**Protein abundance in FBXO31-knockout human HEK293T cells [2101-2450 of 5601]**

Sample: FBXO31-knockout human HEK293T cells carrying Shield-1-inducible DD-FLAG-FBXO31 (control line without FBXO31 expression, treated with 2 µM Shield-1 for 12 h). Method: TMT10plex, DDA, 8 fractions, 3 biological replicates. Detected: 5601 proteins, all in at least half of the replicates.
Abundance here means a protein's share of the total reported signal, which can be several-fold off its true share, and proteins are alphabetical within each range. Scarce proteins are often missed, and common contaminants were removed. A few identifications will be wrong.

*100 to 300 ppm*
AAMP (Angio-associated migratory cell protein) [Q13685]
ACOT13 (Acyl-coenzyme A thioesterase 13) [Q9NPJ3]
ACOT9 (Acyl-coenzyme A thioesterase 9, mitochondrial) [Q9Y305]
ACP1 (Low molecular weight phosphotyrosine protein phosphatase) [P24666]
ADPRS (ADP-ribosylhydrolase ARH3) [Q9NX46]
AFG2A (ATPase family gene 2 protein homolog A) [Q8NB90]
AGFG1 (Arf-GAP domain and FG repeat-containing protein 1) [P52594]
AKAP13 (A-kinase anchor protein 13) [Q12802]
AKAP17A (A-kinase anchor protein 17A) [Q02040]
AKAP9 (A-kinase anchor protein 9) [Q99996]
ALG5 (Dolichyl-phosphate beta-glucosyltransferase) [Q9Y673]
ANKFY1 (Rabankyrin-5) [Q9P2R3]
ARAF (Serine/threonine-protein kinase A-Raf) [P10398]
ARFGAP3 (ADP-ribosylation factor GTPase-activating protein 3) [Q9NP61]
ARHGAP1 (Rho GTPase-activating protein 1) [Q07960]
ARHGAP5 (Rho GTPase-activating protein 5) [Q13017]
ARID4B (AT-rich interactive domain-containing protein 4B) [Q4LE39]
ARPC3 (Actin-related protein 2/3 complex subunit 3) [O15145]
ASCC2 (Activating signal cointegrator 1 complex subunit 2) [Q9H1I8]
ASRGL1 (Isoaspartyl peptidase/L-asparaginase) [Q7L266]
ATF7IP (Activating transcription factor 7-interacting protein 1) [Q6VMQ6]
ATP5MK (ATP synthase F(0) complex subunit k, mitochondrial) [Q96IX5]
ATP6AP1 (V-type proton ATPase subunit S1) [Q15904]
ATPAF1 (ATP synthase mitochondrial F1 complex assembly factor 1) [Q5TC12]
BAG3 (BAG family molecular chaperone regulator 3) [O95817]
BAIAP2 (BAR/IMD domain-containing adapter protein 2) [Q9UQB8]
BCAT2 (Branched-chain-amino-acid aminotransferase, mitochondrial) [O15382]
BCKDHA (2-oxoisovalerate dehydrogenase subunit alpha, mitochondrial) [P12694]
BMI1 (Polycomb complex protein BMI-1) [P35226]
BRD3 (Bromodomain-containing protein 3) [Q15059]
BUD23 (18S rRNA (guanine-N(7))-methyltransferase) [O43709]
CAMK2D (Calcium/calmodulin-dependent protein kinase type II subunit delta) [Q13557]
CAPN7 (Calpain-7) [Q9Y6W3]
CCDC134 (Coiled-coil domain-containing protein 134) [Q9H6E4]
CCDC137 (Coiled-coil domain-containing protein 137) [Q6PK04]
CCDC50 (Coiled-coil domain-containing protein 50) [Q8IVM0]
CCDC59 (Thyroid transcription factor 1-associated protein 26) [Q9P031]
CCNB2 (G2/mitotic-specific cyclin-B2) [O95067]
CDC16 (Cell division cycle protein 16 homolog) [Q13042]
CDC42 (Cell division control protein 42 homolog) [P60953]
CDK5RAP3 (CDK5 regulatory subunit-associated protein 3) [Q96JB5]
CDK7 (Cyclin-dependent kinase 7) [P50613]
CDKN2AIP (CDKN2A-interacting protein) [Q9NXV6]
CDV3 (Protein CDV3 homolog) [Q9UKY7]
CEP43 (Centrosomal protein 43) [O95684]
CEP85 (Centrosomal protein of 85 kDa) [Q6P2H3]
CHAC2 (Glutathione-specific gamma-glutamylcyclotransferase 2) [Q8WUX2]
CHEK1 (Serine/threonine-protein kinase Chk1) [O14757]
CHEK2 (Serine/threonine-protein kinase Chk2) [O96017]
CHMP5 (Charged multivesicular body protein 5) [Q9NZZ3]
CHMP7 (Charged multivesicular body protein 7) [Q8WUX9]
CIRBP (Cold-inducible RNA-binding protein) [Q14011]
CIT (Citron Rho-interacting kinase) [O14578]
CLASP1 (CLIP-associating protein 1) [Q7Z460]
CLIC4 (Chloride intracellular channel protein 4) [Q9Y696]
CNOT10 (CCR4-NOT transcription complex subunit 10) [Q9H9A5]
CNOT2 (CCR4-NOT transcription complex subunit 2) [Q9NZN8]
COASY (Bifunctional coenzyme A synthase) [Q13057]
COCH (Cochlin) [O43405]
COG4 (Conserved oligomeric Golgi complex subunit 4) [Q9H9E3]
COG8 (Conserved oligomeric Golgi complex subunit 8) [Q96MW5]
COIL (Coilin) [P38432]
COPS5 (COP9 signalosome complex subunit 5) [Q92905]
CPOX (Oxygen-dependent coproporphyrinogen-III oxidase, mitochondrial) [P36551]
CPSF7 (Cleavage and polyadenylation specificity factor subunit 7) [Q8N684]
CRABP2 (Cellular retinoic acid-binding protein 2) [P29373]
CRYZ (Quinone oxidoreductase) [Q08257]
CTCF (Transcriptional repressor CTCF) [P49711]
CTNNAL1 (Alpha-catulin) [Q9UBT7]
CUTC (Copper homeostasis protein cutC homolog) [Q9NTM9]
CWC27 (Spliceosome-associated protein CWC27 homolog) [Q6UX04]
CWF19L2 (CWF19-like protein 2) [Q2TBE0]
CYP51A1 (Lanosterol 14-alpha demethylase) [Q16850]
CYRIB (CYFIP-related Rac1 interactor B) [Q9NUQ9]
DBR1 (Lariat debranching enzyme) [Q9UK59]
DBT (Lipoamide acyltransferase component of branched-chain alpha-keto acid dehydrogenase complex, mitochondrial) [P11182]
DDI2 (Protein DDI1 homolog 2) [Q5TDH0]
DDX39A (ATP-dependent RNA helicase DDX39A) [O00148]
DDX51 (ATP-dependent RNA helicase DDX51) [Q8N8A6]
DFFA (DNA fragmentation factor subunit alpha) [O00273]
DHCR7 (7-dehydrocholesterol reductase) [Q9UBM7]
DIABLO (Diablo IAP-binding mitochondrial protein) [Q9NR28]
DNAJA3 (DnaJ homolog subfamily A member 3, mitochondrial) [Q96EY1]
DNAJC1 (DnaJ homolog subfamily C member 1) [Q96KC8]
DNPH1 (5-hydroxymethyl-dUMP N-hydrolase) [O43598]
DPH5 (Diphthine methyl ester synthase) [Q9H2P9]
DSG2 (Desmoglein-2) [Q14126]
DSTN (Destrin) [P60981]
DTL (Denticleless protein homolog) [Q9NZJ0]
EARS2 (Nondiscriminating glutamyl-tRNA synthetase EARS2, mitochondrial) [Q5JPH6]
ECHDC1 (Ethylmalonyl-CoA decarboxylase) [Q9NTX5]
ECI2 (Enoyl-CoA delta isomerase 2) [O75521]
EFHD2 (EF-hand domain-containing protein D2) [Q96C19]
EIF3M (Eukaryotic translation initiation factor 3 subunit M) [Q7L2H7]
EIF4E (Eukaryotic translation initiation factor 4E) [P06730]
EIF4ENIF1 (Eukaryotic translation initiation factor 4E transporter) [Q9NRA8]
EMC2 (ER membrane protein complex subunit 2) [Q15006]
EMG1 (Ribosomal RNA small subunit methyltransferase NEP1) [Q92979]
ENY2 (Transcription and mRNA export factor ENY2) [Q9NPA8]
ERAL1 (GTPase Era, mitochondrial) [O75616]
ETFA (Electron transfer flavoprotein subunit alpha, mitochondrial) [P13804]
ETFDH (Electron transfer flavoprotein-ubiquinone oxidoreductase, mitochondrial) [Q16134]
ETNK1 (Ethanolamine kinase 1) [Q9HBU6]
EXOSC8 (Exosome complex component RRP43) [Q96B26]
FIP1L1 (Pre-mRNA 3'-end-processing factor FIP1) [Q6UN15]
FKBP15 (FK506-binding protein 15) [Q5T1M5]
FKBP1A (Peptidyl-prolyl cis-trans isomerase FKBP1A) [P62942]
FXR2 (RNA-binding protein FXR2) [P51116]
GCLC (Glutamate--cysteine ligase catalytic subunit) [P48506]
GGA1 (ADP-ribosylation factor-binding protein GGA1) [Q9UJY5]
GHITM (Growth hormone-inducible transmembrane protein) [Q9H3K2]
GINS1 (DNA replication complex GINS protein PSF1) [Q14691]
GINS4 (DNA replication complex GINS protein SLD5) [Q9BRT9]
GIT1 (ARF GTPase-activating protein GIT1) [Q9Y2X7]
GMFB (Glia maturation factor beta) [P60983]
GMPPB (Mannose-1-phosphate guanylyltransferase catalytic subunit beta) [Q9Y5P6]
GNE (Bifunctional UDP-N-acetylglucosamine 2-epimerase/N-acetylmannosamine kinase) [Q9Y223]
GOLGA5 (Golgin subfamily A member 5) [Q8TBA6]
GOSR1 (Golgi SNAP receptor complex member 1) [O95249]
GRAMD1A (Protein Aster-A) [Q96CP6]
GRHPR (Glyoxylate reductase/hydroxypyruvate reductase) [Q9UBQ7]
GTF2E2 (Transcription initiation factor IIE subunit beta) [P29084]
GTPBP10 (GTP-binding protein 10) [A4D1E9]
H1-0 (Histone H1.0) [P07305]
H2AZ2 (Histone H2A.V) [Q71UI9]
H2BC26 (Histone H2B type 3-B) [Q8N257]
HAUS1 (HAUS augmin-like complex subunit 1) [Q96CS2]
HAUS3 (HAUS augmin-like complex subunit 3) [Q68CZ6]
HAUS6 (HAUS augmin-like complex subunit 6) [Q7Z4H7]
HEBP1 (Heme-binding protein 1) [Q9NRV9]
HIRIP3 (HIRA-interacting protein 3) [Q9BW71]
HLA-C (HLA class I histocompatibility antigen, C alpha chain) [P10321]
IGBP1 (Immunoglobulin-binding protein 1) [P78318]
IKBKG (NF-kappa-B essential modulator) [Q9Y6K9]
ILKAP (Integrin-linked kinase-associated serine/threonine phosphatase 2C) [Q9H0C8]
ILVBL (2-hydroxyacyl-CoA lyase 2) [A1L0T0]
INTS13 (Integrator complex subunit 13) [Q9NVM9]
IRF2BP1 (Interferon regulatory factor 2-binding protein 1) [Q8IU81]
KAT7 (Histone acetyltransferase KAT7) [O95251]
KCTD12 (BTB/POZ domain-containing protein KCTD12) [Q96CX2]
KDM2A (Lysine-specific demethylase 2A) [Q9Y2K7]
KLC4 (Kinesin light chain 4) [Q9NSK0]
L1RE1 (LINE-1 retrotransposable element ORF1 protein) [Q9UN81]
LAMP1 (Lysosome-associated membrane glycoprotein 1) [P11279]
LARP4 (La-related protein 4) [Q71RC2]
LIMS1 (LIM and senescent cell antigen-like-containing domain protein 1) [P48059]
LIN28B (Protein lin-28 homolog B) [Q6ZN17]
LPCAT1 (Lysophosphatidylcholine acyltransferase 1) [Q8NF37]
LSM6 (U6 snRNA-associated Sm-like protein LSm6) [P62312]
LSM7 (U6 snRNA-associated Sm-like protein LSm7) [Q9UK45]
LZIC (Protein LZIC) [Q8WZA0]
MAIP1 (m-AAA protease-interacting protein 1, mitochondrial) [Q8WWC4]
MAP4K4 (Mitogen-activated protein kinase kinase kinase kinase 4) [O95819]
MAP7 (Ensconsin) [Q14244]
MARK2 (Serine/threonine-protein kinase MARK2) [Q7KZI7]
MBNL1 (Muscleblind-like protein 1) [Q9NR56]
MED1 (Mediator of RNA polymerase II transcription subunit 1) [Q15648]
MICU1 (Calcium uptake protein 1, mitochondrial) [Q9BPX6]
MORC3 (MORC family CW-type zinc finger protein 3) [Q14149]
MPST (3-mercaptopyruvate sulfurtransferase) [P25325]
MRPL12 (Large ribosomal subunit protein bL12m) [P52815]
MRPL19 (Large ribosomal subunit protein bL19m) [P49406]
MRPL2 (Large ribosomal subunit protein uL2m) [Q5T653]
MRPL22 (Large ribosomal subunit protein uL22m) [Q9NWU5]
MRPL38 (Large ribosomal subunit protein mL38) [Q96DV4]
MRPL43 (Large ribosomal subunit protein mL43) [Q8N983]
MRPL44 (Large ribosomal subunit protein mL44) [Q9H9J2]
MRPL58 (Large ribosomal subunit protein mL62) [Q14197]
MRPL9 (Large ribosomal subunit protein bL9m) [Q9BYD2]
MRPS30 (Large ribosomal subunit protein mL65) [Q9NP92]
MTIF2 (Translation initiation factor IF-2, mitochondrial) [P46199]
MYCBP2 (E3 ubiquitin-protein ligase MYCBP2) [O75592]
MYDGF (Myeloid-derived growth factor) [Q969H8]
MYO18A (Unconventional myosin-XVIIIa) [Q92614]
NDUFA10 (NADH dehydrogenase [ubiquinone] 1 alpha subcomplex subunit 10, mitochondrial) [O95299]
NDUFB10 (NADH dehydrogenase [ubiquinone] 1 beta subcomplex subunit 10) [O96000]
NEDD1 (Protein NEDD1) [Q8NHV4]
NF1 (Neurofibromin) [P21359]
NFS1 (Cysteine desulfurase) [Q9Y697]
NFYC (Nuclear transcription factor Y subunit gamma) [Q13952]
NGDN (Neuroguidin) [Q8NEJ9]
NIF3L1 (NIF3-like protein 1) [Q9GZT8]
NIPSNAP2 (Protein NipSnap homolog 2) [O75323]
NIT2 (Omega-amidase NIT2) [Q9NQR4]
NOC4L (Nucleolar complex protein 4 homolog) [Q9BVI4]
NRAS (GTPase NRas) [P01111]
NSD2 (Histone-lysine N-methyltransferase NSD2) [O96028]
NSUN4 (5-cytosine rRNA methyltransferase NSUN4) [Q96CB9]
NT5C2 (Cytosolic purine 5'-nucleotidase) [P49902]
NT5DC2 (5'-nucleotidase domain-containing protein 2) [Q9H857]
NUDCD3 (NudC domain-containing protein 3) [Q8IVD9]
NUDT11 (Diphosphoinositol polyphosphate phosphohydrolase 3-beta) [Q96G61]
NUP43 (Nucleoporin Nup43) [Q8NFH3]
NUP58 (Nucleoporin p58/p45) [Q9BVL2]
NUP62 (Nuclear pore glycoprotein p62) [P37198]
OCIAD1 (OCIA domain-containing protein 1) [Q9NX40]
OGA (Protein O-GlcNAcase) [O60502]
ORC3 (Origin recognition complex subunit 3) [Q9UBD5]
ORC5 (Origin recognition complex subunit 5) [O43913]
PANK4 (4'-phosphopantetheine phosphatase) [Q9NVE7]
PAPSS2 (Bifunctional 3'-phosphoadenosine 5'-phosphosulfate synthase 2) [O95340]
PARN (Poly(A)-specific ribonuclease PARN) [O95453]
PBDC1 (Protein PBDC1) [Q9BVG4]
PCYT1A (Choline-phosphate cytidylyltransferase A) [P49585]
PDCD10 (Programmed cell death protein 10) [Q9BUL8]
PDE12 (2',5'-phosphodiesterase 12) [Q6L8Q7]
PDXDC1 (Pyridoxal-dependent decarboxylase domain-containing protein 1) [Q6P996]
PEF1 (Peflin) [Q9UBV8]
PEG10 (Retrotransposon-derived protein PEG10) [Q86TG7]
PELP1 (Proline-, glutamic acid- and leucine-rich protein 1) [Q8IZL8]
PGLS (6-phosphogluconolactonase) [O95336]
PGP (Glycerol-3-phosphate phosphatase) [A6NDG6]
PHF14 (PHD finger protein 14) [O94880]
PHF5A (PHD finger-like domain-containing protein 5A) [Q7RTV0]
PICALM (Phosphatidylinositol-binding clathrin assembly protein) [Q13492]
PIN1 (Peptidyl-prolyl cis-trans isomerase NIMA-interacting 1) [Q13526]
PINX1 (PIN2/TERF1-interacting telomerase inhibitor 1) [Q96BK5]
PITHD1 (PITH domain-containing protein 1) [Q9GZP4]
PITPNA (Phosphatidylinositol transfer protein alpha isoform) [Q00169]
PKP2 (Plakophilin-2) [Q99959]
PLD3 (5'-3' exonuclease PLD3) [Q8IV08]
PLOD2 (Procollagen-lysine,2-oxoglutarate 5-dioxygenase 2) [O00469]
PLXNB2 (Plexin-B2) [O15031]
POLB (DNA polymerase beta) [P06746]
POLD2 (DNA polymerase delta subunit 2) [P49005]
POLD3 (DNA polymerase delta subunit 3) [Q15054]
POLDIP2 (Polymerase delta-interacting protein 2) [Q9Y2S7]
POLR2E (DNA-directed RNA polymerases I, II, and III subunit RPABC1) [P19388]
POLR3D (DNA-directed RNA polymerase III subunit RPC4) [P05423]
POP1 (Ribonucleases P/MRP protein subunit POP1) [Q99575]
PPHLN1 (Periphilin-1) [Q8NEY8]
PPIG (Peptidyl-prolyl cis-trans isomerase G) [Q13427]
PPIH (Peptidyl-prolyl cis-trans isomerase H) [O43447]
PPIL2 (RING-type E3 ubiquitin-protein ligase PPIL2) [Q13356]
PRCC (Proline-rich protein PRCC) [Q92733]
PRDX5 (Peroxiredoxin-5, mitochondrial) [P30044]
PRKAG1 (5'-AMP-activated protein kinase subunit gamma-1) [P54619]
PRKRA (Interferon-inducible double-stranded RNA-dependent protein kinase activator A) [O75569]
PRPF38B (Pre-mRNA-splicing factor 38B) [Q5VTL8]
PRPF4 (U4/U6 small nuclear ribonucleoprotein Prp4) [O43172]
PSMB3 (Proteasome subunit beta type-3) [P49720]
PSMF1 (Proteasome inhibitor PI31 subunit) [Q92530]
PSMG2 (Proteasome assembly chaperone 2) [Q969U7]
PTGFRN (Prostaglandin F2 receptor negative regulator) [Q9P2B2]
PTPN2 (Tyrosine-protein phosphatase non-receptor type 2) [P17706]
QKI (KH domain-containing RNA-binding protein QKI) [Q96PU8]
RAB21 (Ras-related protein Rab-21) [Q9UL25]
RAB2A (Ras-related protein Rab-2A) [P61019]
RAB2B (Ras-related protein Rab-2B) [Q8WUD1]
RAB4A (Ras-related protein Rab-4A) [P20338]
RABGAP1 (Rab GTPase-activating protein 1) [Q9Y3P9]
RAD1 (Cell cycle checkpoint protein RAD1) [O60671]
RANBP3 (Ran-binding protein 3) [Q9H6Z4]
RANBP9 (Ran-binding protein 9) [Q96S59]
RAVER1 (Ribonucleoprotein PTB-binding 1) [Q8IY67]
RBBP4 (Histone-binding protein RBBP4) [Q09028]
RBBP5 (Retinoblastoma-binding protein 5) [Q15291]
RBM15B (Putative RNA-binding protein 15B) [Q8NDT2]
RBM5 (RNA-binding protein 5) [P52756]
RCL1 (RNA 3'-terminal phosphate cyclase-like protein) [Q9Y2P8]
RELCH (RAB11-binding protein RELCH) [Q9P260]
RFC3 (Replication factor C subunit 3) [P40938]
RHEB (GTP-binding protein Rheb) [Q15382]
RNF114 (E3 ubiquitin-protein ligase RNF114) [Q9Y508]
RNF214 (RING finger protein 214) [Q8ND24]
RPL27A (Large ribosomal subunit protein uL15) [P46776]
RPRD1B (Regulation of nuclear pre-mRNA domain-containing protein 1B) [Q9NQG5]
RPRD2 (Regulation of nuclear pre-mRNA domain-containing protein 2) [Q5VT52]
RPS12 (Small ribosomal subunit protein eS12) [P25398]
RPS20 (Small ribosomal subunit protein uS10) [P60866]
RSBN1L (Lysine-specific demethylase RSBN1L) [Q6PCB5]
RSU1 (Ras suppressor protein 1) [Q15404]
RWDD1 (RWD domain-containing protein 1) [Q9H446]
SACS (Sacsin) [Q9NZJ4]
SCAMP1 (Secretory carrier-associated membrane protein 1) [O15126]
SCCPDH (Saccharopine dehydrogenase-like oxidoreductase) [Q8NBX0]
SCYL2 (SCY1-like protein 2) [Q6P3W7]
SDE2 (Splicing regulator SDE2) [Q6IQ49]
SEC61B (Protein transport protein Sec61 subunit beta) [P60468]
SF3B4 (Splicing factor 3B subunit 4) [Q15427]
SH3GLB2 (Endophilin-B2) [Q9NR46]
SIRT1 (NAD-dependent protein deacetylase sirtuin-1) [Q96EB6]
SKP1 (S-phase kinase-associated protein 1) [P63208]
SLC19A1 (Reduced folate transporter) [P41440]
SLC25A10 (Mitochondrial dicarboxylate carrier) [Q9UBX3]
SLC25A19 (Mitochondrial thiamine pyrophosphate carrier) [Q9HC21]
SLMAP (Sarcolemmal membrane-associated protein) [Q14BN4]
SLU7 (Pre-mRNA-splicing factor SLU7) [O95391]
SMARCB1 (SWI/SNF-related matrix-associated actin-dependent regulator of chromatin subfamily B member 1) [Q12824]
SMS (Spermine synthase) [P52788]
SNAP23 (Synaptosomal-associated protein 23) [O00161]
SNCA (Alpha-synuclein) [P37840]
SNF8 (Vacuolar-sorting protein SNF8) [Q96H20]
SPDL1 (Protein Spindly) [Q96EA4]
SPECC1L (Cytospin-A) [Q69YQ0]
SSX2IP (Afadin- and alpha-actinin-binding protein) [Q9Y2D8]
STAMBP (STAM-binding protein) [O95630]
STRN3 (Striatin-3) [Q13033]
STX18 (Syntaxin-18) [Q9P2W9]
STX4 (Syntaxin-4) [Q12846]
STX5 (Syntaxin-5) [Q13190]
STX7 (Syntaxin-7) [O15400]
STXBP2 (Syntaxin-binding protein 2) [Q15833]
STXBP3 (Syntaxin-binding protein 3) [O00186]
SUMO1 (Small ubiquitin-related modifier 1) [P63165]
SUN1 (SUN domain-containing protein 1) [O94901]
SUPV3L1 (ATP-dependent RNA helicase SUPV3L1, mitochondrial) [Q8IYB8]
SWAP70 (Switch-associated protein 70) [Q9UH65]
TATDN1 (Deoxyribonuclease TATDN1) [Q6P1N9]
TBC1D9B (TBC1 domain family member 9B) [Q66K14]
TBL2 (Transducin beta-like protein 2) [Q9Y4P3]
TFB2M (Dimethyladenosine transferase 2, mitochondrial) [Q9H5Q4]
THYN1 (Thymocyte nuclear protein 1) [Q9P016]
TM9SF2 (Transmembrane 9 superfamily member 2) [Q99805]
TM9SF3 (Transmembrane 9 superfamily member 3) [Q9HD45]
TMA16 (Translation machinery-associated protein 16) [Q96EY4]
TMED9 (Transmembrane emp24 domain-containing protein 9) [Q9BVK6]
TMEM33 (Transmembrane protein 33) [P57088]
TMEM43 (Transmembrane protein 43) [Q9BTV4]
TNPO3 (Transportin-3) [Q9Y5L0]
TOPBP1 (DNA topoisomerase 2-binding protein 1) [Q92547]
TPD52 (Tumor protein D52) [P55327]
TRA2A (Transformer-2 protein homolog alpha) [Q13595]
TRAF2 (TNF receptor-associated factor 2) [Q12933]
TRIM33 (E3 ubiquitin-protein ligase TRIM33) [Q9UPN9]
TRMT2A (tRNA (uracil-5-)-methyltransferase homolog A) [Q8IZ69]
TRMT5 (tRNA (guanine(37)-N(1))-methyltransferase) [Q32P41]
TRNT1 (CCA tRNA nucleotidyltransferase 1, mitochondrial) [Q96Q11]
TSN (Translin) [Q15631]
TTC13 (Tetratricopeptide repeat protein 13) [Q8NBP0]
TXNDC9 (Thioredoxin domain-containing protein 9) [O14530]
UACA (Uveal autoantigen with coiled-coil domains and ankyrin repeats) [Q9BZF9]
UBAP2 (Ubiquitin-associated protein 2) [Q5T6F2]
UBE3C (Ubiquitin-protein ligase E3C) [Q15386]
UBR2 (E3 ubiquitin-protein ligase UBR2) [Q8IWV8]
UBR7 (Putative E3 ubiquitin-protein ligase UBR7) [Q8N806]
UBXN4 (UBX domain-containing protein 4) [Q92575]
USP47 (Ubiquitin carboxyl-terminal hydrolase 47) [Q96K76]
VPS16 (Vacuolar protein sorting-associated protein 16 homolog) [Q9H269]
VPS52 (Vacuolar protein sorting-associated protein 52 homolog) [Q8N1B4]
VTA1 (Vacuolar protein sorting-associated protein VTA1 homolog) [Q9NP79]
WASF2 (Actin-binding protein WASF2) [Q9Y6W5]
WDR6 (tRNA (34-2'-O)-methyltransferase regulator WDR6) [Q9NNW5]
WDR62 (WD repeat-containing protein 62) [O43379]
XRN1 (5'-3' exoribonuclease 1) [Q8IZH2]
ZC3H7A (Zinc finger CCCH domain-containing protein 7A) [Q8IWR0]
ZMYM2 (Zinc finger MYM-type protein 2) [Q9UBW7]
ZNF830 (Zinc finger protein 830) [Q96NB3]
ZPR1 (Zinc finger protein ZPR1) [O75312]
ZWILCH (Protein zwilch homolog) [Q9H900]